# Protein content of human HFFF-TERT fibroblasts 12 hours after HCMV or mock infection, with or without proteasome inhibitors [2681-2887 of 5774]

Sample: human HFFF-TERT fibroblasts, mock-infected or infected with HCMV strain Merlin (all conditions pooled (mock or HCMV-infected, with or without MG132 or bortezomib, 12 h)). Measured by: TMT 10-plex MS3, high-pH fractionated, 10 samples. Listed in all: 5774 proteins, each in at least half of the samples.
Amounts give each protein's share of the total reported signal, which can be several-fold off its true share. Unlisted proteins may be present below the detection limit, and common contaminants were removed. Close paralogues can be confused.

• NMNAT1 Nicotinamide/nicotinic acid mononucleotide adenylyltransferase 1 — 81 ppm
• TTC17 Tetratricopeptide repeat protein 17 — 81 ppm
• MRPS27 Small ribosomal subunit protein mS27 — 81 ppm
• MEMO1 Protein MEMO1 — 81 ppm
• MRI1 Methylthioribose-1-phosphate isomerase — 81 ppm
• PAWR PRKC apoptosis WT1 regulator protein — 81 ppm
• CLIC6 Chloride intracellular channel protein 6 — 80 ppm
• HTATIP2 Protein HTATIP2 — 80 ppm
• CRYZL1 Quinone oxidoreductase-like protein 1 — 80 ppm
• MRPS30 Large ribosomal subunit protein mL65 — 80 ppm
• SIRPA Tyrosine-protein phosphatase non-receptor type substrate 1 — 80 ppm
• H2AZ1 Histone H2A.Z — 80 ppm
• NOLC1 Nucleolar and coiled-body phosphoprotein 1 — 80 ppm
• SUMF2 Inactive C-alpha-formylglycine-generating enzyme 2 — 80 ppm
• PDHX Pyruvate dehydrogenase protein X component, mitochondrial — 80 ppm
• RAE1 mRNA export factor RAE1 — 80 ppm
• TEAD1 Transcriptional enhancer factor TEF-1 — 80 ppm
• GTF3C1 General transcription factor 3C polypeptide 1 — 80 ppm
• NUBP2 Cytosolic Fe-S cluster assembly factor NUBP2 — 80 ppm
• VAMP2 Vesicle-associated membrane protein 2 — 80 ppm
• STOML2 Stomatin-like protein 2, mitochondrial — 80 ppm
• POFUT2 GDP-fucose protein O-fucosyltransferase 2 — 80 ppm
• MXRA7 Matrix-remodeling-associated protein 7 — 80 ppm
• CDK6 Cyclin-dependent kinase 6 — 80 ppm
• DDI2 Protein DDI1 homolog 2 — 80 ppm
• MPHOSPH8 M-phase phosphoprotein 8 — 80 ppm
• AXL Tyrosine-protein kinase receptor UFO — 80 ppm
• RBM3 RNA-binding protein 3 — 80 ppm
• GNL3L Guanine nucleotide-binding protein-like 3-like protein — 79 ppm
• UEVLD Ubiquitin-conjugating enzyme E2 variant 3 — 79 ppm
• ATPAF1 ATP synthase mitochondrial F1 complex assembly factor 1 — 79 ppm
• PCYT2 Ethanolamine-phosphate cytidylyltransferase — 79 ppm
• LRRC57 Leucine-rich repeat-containing protein 57 — 79 ppm
• VPS11 Vacuolar protein sorting-associated protein 11 homolog — 79 ppm
• DDX50 ATP-dependent RNA helicase DDX50 — 79 ppm
• ID1 DNA-binding protein inhibitor ID-1 — 79 ppm
• GLMN Glomulin — 79 ppm
• WASF2 Actin-binding protein WASF2 — 79 ppm
• PTGR2 Prostaglandin reductase 2 — 79 ppm
• NOP16 Nucleolar protein 16 — 79 ppm
• JUN Transcription factor Jun — 79 ppm
• CHD2 Chromodomain-helicase-DNA-binding protein 2 — 79 ppm
• PPP3CB Serine/threonine-protein phosphatase 2B catalytic subunit beta isoform — 79 ppm
• WDR59 GATOR2 complex protein WDR59 — 79 ppm
• CACTIN Splicing factor Cactin — 79 ppm
• PRCC Proline-rich protein PRCC — 79 ppm
• RMND5A E3 ubiquitin-protein transferase RMND5A — 78 ppm
• BOP1 Ribosome biogenesis protein BOP1 — 78 ppm
• ATP6V1D V-type proton ATPase subunit D — 78 ppm
• FMNL1 Formin-like protein 1 — 78 ppm
• URB2 Unhealthy ribosome biogenesis protein 2 homolog — 78 ppm
• ZNF318 Zinc finger protein 318 — 78 ppm
• UBFD1 Ubiquitin domain-containing protein UBFD1 — 78 ppm
• MRPL45 Large ribosomal subunit protein mL45 — 78 ppm
• PXDN Peroxidasin homolog — 78 ppm
• MAPRE2 Microtubule-associated protein RP/EB family member 2 — 78 ppm
• PARD3B Partitioning defective 3 homolog B — 78 ppm
• CDKN1A Cyclin-dependent kinase inhibitor 1 — 78 ppm
• SYNC Syncoilin — 78 ppm
• OBSL1 Obscurin-like protein 1 — 78 ppm
• TCAF1 TRPM8 channel-associated factor 1 — 78 ppm
• RASA3 Ras GTPase-activating protein 3 — 78 ppm
• ARID4A AT-rich interactive domain-containing protein 4A — 78 ppm
• FIP1L1 Pre-mRNA 3'-end-processing factor FIP1 — 78 ppm
• VIRMA Protein virilizer homolog — 78 ppm
• TSC22D1 TSC22 domain family protein 1 — 78 ppm
• JPT1 Jupiter microtubule associated homolog 1 — 78 ppm
• POLDIP3 Polymerase delta-interacting protein 3 — 78 ppm
• SUMF1 Formylglycine-generating enzyme — 78 ppm
• NIF3L1 NIF3-like protein 1 — 78 ppm
• WNT5B Protein Wnt-5b — 78 ppm
• UFC1 Ubiquitin-fold modifier-conjugating enzyme 1 — 78 ppm
• ANKZF1 tRNA endonuclease ANKZF1 — 78 ppm
• ARSB Arylsulfatase B — 78 ppm
• PLBD2 Putative phospholipase B-like 2 — 78 ppm
• MRPS10 Small ribosomal subunit protein uS10m — 78 ppm
• MBD2 Methyl-CpG-binding domain protein 2 — 78 ppm
• LSM12 Protein LSM12 — 78 ppm
• RAB23 Ras-related protein Rab-23 — 78 ppm
• ATP5MG ATP synthase F(0) complex subunit g, mitochondrial — 77 ppm
• SNU13 NHP2-like protein 1 — 77 ppm
• TAX1BP1 Tax1-binding protein 1 — 77 ppm
• DCAF7 DDB1- and CUL4-associated factor 7 — 77 ppm
• UBR7 Putative E3 ubiquitin-protein ligase UBR7 — 77 ppm
• LACTB Serine beta-lactamase-like protein LACTB, mitochondrial — 77 ppm
• ZNF622 Cytoplasmic 60S subunit biogenesis factor ZNF622 — 77 ppm
• DNTTIP2 Deoxynucleotidyltransferase terminal-interacting protein 2 — 77 ppm
• POGZ Pogo transposable element with ZNF domain — 77 ppm
• TSPYL1 Testis-specific Y-encoded-like protein 1 — 77 ppm
• CSGALNACT2 Chondroitin sulfate N-acetylgalactosaminyltransferase 2 — 77 ppm
• ASL Argininosuccinate lyase — 77 ppm
• NECAP2 Adaptin ear-binding coat-associated protein 2 — 77 ppm
• XPC DNA repair protein complementing XP-C cells — 77 ppm
• YARS2 Tyrosine--tRNA ligase, mitochondrial — 77 ppm
• ZC3H4 Zinc finger CCCH domain-containing protein 4 — 77 ppm
• DCP1A mRNA-decapping enzyme 1A — 77 ppm
• GIPC1 PDZ domain-containing protein GIPC1 — 77 ppm
• GSPT2 Eukaryotic peptide chain release factor GTP-binding subunit ERF3B — 77 ppm
• MGLL Monoglyceride lipase — 76 ppm
• FUS RNA-binding protein FUS — 76 ppm
• CCDC25 Coiled-coil domain-containing protein 25 — 76 ppm
• ZWILCH Protein zwilch homolog — 76 ppm
• MVB12A Multivesicular body subunit 12A — 76 ppm
• LACTB2 Endoribonuclease LACTB2 — 76 ppm
• SMAP2 Stromal membrane-associated protein 2 — 76 ppm
• TP53 Cellular tumor antigen p53 — 76 ppm
• RAPH1 Ras-associated and pleckstrin homology domains-containing protein 1 — 76 ppm
• GALE UDP-glucose 4-epimerase — 76 ppm
• PAM Peptidyl-glycine alpha-amidating monooxygenase — 76 ppm
• HSPB8 Heat shock protein beta-8 — 76 ppm
• SCYL2 SCY1-like protein 2 — 76 ppm
• GTF3C2 General transcription factor 3C polypeptide 2 — 76 ppm
• SH3BP1 SH3 domain-binding protein 1 — 76 ppm
• PRKAB2 5'-AMP-activated protein kinase subunit beta-2 — 76 ppm
• MAP4K5 Mitogen-activated protein kinase kinase kinase kinase 5 — 76 ppm
• NEMF Ribosome quality control complex subunit NEMF — 76 ppm
• CCDC6 Coiled-coil domain-containing protein 6 — 76 ppm
• NSUN5 28S rRNA (cytosine-C(5))-methyltransferase — 76 ppm
• MGAT2 Alpha-1,6-mannosyl-glycoprotein 2-beta-N-acetylglucosaminyltransferase — 76 ppm
• NMT2 Glycylpeptide N-tetradecanoyltransferase 2 — 76 ppm
• RRAGB Ras-related GTP-binding protein B — 76 ppm
• SAFB Scaffold attachment factor B1 — 76 ppm
• RINT1 RAD50-interacting protein 1 — 76 ppm
• UPF3B Regulator of nonsense transcripts 3B — 76 ppm
• RAPGEF1 Rap guanine nucleotide exchange factor 1 — 76 ppm
• ISY1 Pre-mRNA-splicing factor ISY1 homolog — 75 ppm
• AK5 Adenylate kinase isoenzyme 5 — 75 ppm
• TIAL1 Nucleolysin TIAR — 75 ppm
• TBC1D23 TBC1 domain family member 23 — 75 ppm
• NDUFA6 NADH dehydrogenase [ubiquinone] 1 alpha subcomplex subunit 6 — 75 ppm
• EP400 E1A-binding protein p400 — 75 ppm
• HEATR3 HEAT repeat-containing protein 3 — 75 ppm
• RHOT2 Mitochondrial Rho GTPase 2 — 75 ppm
• DLC1 Rho GTPase-activating protein 7 — 75 ppm
• HARS2 Histidine--tRNA ligase, mitochondrial — 75 ppm
• PMPCB Mitochondrial-processing peptidase subunit beta — 75 ppm
• PRKCB Protein kinase C beta type — 75 ppm
• NHLRC2 NHL repeat-containing protein 2 — 75 ppm
• ITGB3 Integrin beta-3 — 75 ppm
• CREB1 Cyclic AMP-responsive element-binding protein 1 — 75 ppm
• CSNK2A2 Casein kinase II subunit alpha' — 75 ppm
• NSA2 Ribosome biogenesis protein NSA2 homolog — 75 ppm
• REPS1 RalBP1-associated Eps domain-containing protein 1 — 75 ppm
• PIP5K1A Phosphatidylinositol 4-phosphate 5-kinase type-1 alpha — 75 ppm
• SNTB1 Beta-1-syntrophin — 75 ppm
• OCRL Inositol polyphosphate 5-phosphatase OCRL — 75 ppm
• BMP2K BMP-2-inducible protein kinase — 74 ppm
• PAK4 Serine/threonine-protein kinase PAK 4 — 74 ppm
• UBA7 Ubiquitin-like modifier-activating enzyme 7 — 74 ppm
• EPHB3 Ephrin type-B receptor 3 — 74 ppm
• CDK19 Cyclin-dependent kinase 19 — 74 ppm
• CREBBP CREB-binding protein — 74 ppm
• BCL9L B-cell CLL/lymphoma 9-like protein — 74 ppm
• TTC9C Tetratricopeptide repeat protein 9C — 74 ppm
• HERC1 Probable E3 ubiquitin-protein ligase HERC1 — 74 ppm
• PIK3R1 Phosphatidylinositol 3-kinase regulatory subunit alpha — 74 ppm
• HLA-C HLA class I histocompatibility antigen, C alpha chain — 74 ppm
• NCAPH2 Condensin-2 complex subunit H2 — 74 ppm
• ATP5ME ATP synthase F(0) complex subunit e, mitochondrial — 74 ppm
• YES1 Tyrosine-protein kinase Yes — 74 ppm
• CRYZ Quinone oxidoreductase — 74 ppm
• PLCB4 1-phosphatidylinositol 4,5-bisphosphate phosphodiesterase beta-4 — 74 ppm
• AP1M1 AP-1 complex subunit mu-1 — 74 ppm
• VPS53 Vacuolar protein sorting-associated protein 53 homolog — 74 ppm
• NOL3 Nucleolar protein 3 — 74 ppm
• ABT1 Activator of basal transcription 1 — 74 ppm
• SRXN1 Sulfiredoxin-1 — 74 ppm
• DR1 Protein Dr1 — 74 ppm
• POLR3B DNA-directed RNA polymerase III subunit RPC2 — 74 ppm
• RIN1 Ras and Rab interactor 1 — 74 ppm
• CD2BP2 CD2 antigen cytoplasmic tail-binding protein 2 — 74 ppm
• UBQLN1 Ubiquilin-1 — 74 ppm
• AFAP1 Actin filament-associated protein 1 — 74 ppm
• CDR2 Cerebellar degeneration-related protein 2 — 74 ppm
• MAN2A1 Alpha-mannosidase 2 — 73 ppm
• GGPS1 Geranylgeranyl pyrophosphate synthase — 73 ppm
• TBCA Tubulin-specific chaperone A — 73 ppm
• ATP6V1H V-type proton ATPase subunit H — 73 ppm
• SUN1 SUN domain-containing protein 1 — 73 ppm
• KRI1 Protein KRI1 homolog — 73 ppm
• UL69 mRNA export factor ICP27 homolog from Human cytomegalovirus — 73 ppm
• SRRM1 Serine/arginine repetitive matrix protein 1 — 73 ppm
• DNAAF10 Dynein axonemal assembly factor 10 — 73 ppm
• POLRMT DNA-directed RNA polymerase, mitochondrial — 73 ppm
• TRNT1 CCA tRNA nucleotidyltransferase 1, mitochondrial — 73 ppm
• PPM1F Protein phosphatase 1F — 73 ppm
• TCEAL9 Transcription elongation factor A protein-like 9 — 73 ppm
• ASCC1 Activating signal cointegrator 1 complex subunit 1 — 73 ppm
• MRPL9 Large ribosomal subunit protein bL9m — 73 ppm
• ETHE1 Persulfide dioxygenase ETHE1, mitochondrial — 73 ppm
• VRK1 Serine/threonine-protein kinase VRK1 — 73 ppm
• STON1 Stonin-1 — 73 ppm
• PTS 6-pyruvoyl tetrahydrobiopterin synthase — 73 ppm
• SRGAP1 SLIT-ROBO Rho GTPase-activating protein 1 — 73 ppm
• RAB8A Ras-related protein Rab-8A — 73 ppm
• NAXE NAD(P)H-hydrate epimerase — 73 ppm
• ARHGEF17 Rho guanine nucleotide exchange factor 17 — 73 ppm
• DDX41 Probable ATP-dependent RNA helicase DDX41 — 73 ppm
• NCK2 Cytoplasmic protein NCK2 — 73 ppm
• C17orf75 Protein Njmu-R1 — 73 ppm
• RPL38 Large ribosomal subunit protein eL38 — 73 ppm
• SLC25A11 Mitochondrial 2-oxoglutarate/malate carrier protein — 72 ppm
• LRRC40 Leucine-rich repeat-containing protein 40 — 72 ppm
• WSB1 WD repeat and SOCS box-containing protein 1 — 72 ppm
• MRPL10 Large ribosomal subunit protein uL10m — 72 ppm
• GALM Galactose mutarotase — 72 ppm
• RMND1 Required for meiotic nuclear division protein 1 homolog — 72 ppm